== Streptomyces albus SSHG_02030 – Predicted protein ==

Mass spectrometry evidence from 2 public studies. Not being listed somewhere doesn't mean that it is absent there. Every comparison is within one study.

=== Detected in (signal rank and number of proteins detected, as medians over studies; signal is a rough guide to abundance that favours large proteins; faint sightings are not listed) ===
• cultured cells	no. 1000 of 1800 (2 studies, 890 to 1100)

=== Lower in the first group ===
• Streptomyces albus cultures grown in test tubes for 1 day | 1 copy of CYP119 vs control strain without CYP119 | 6.1-fold (n=6)
• Streptomyces albus cultures grown in test tubes for 1 day | 3 copies of CYP119 vs control strain without CYP119 | quantified only in No CYP119 (n=6)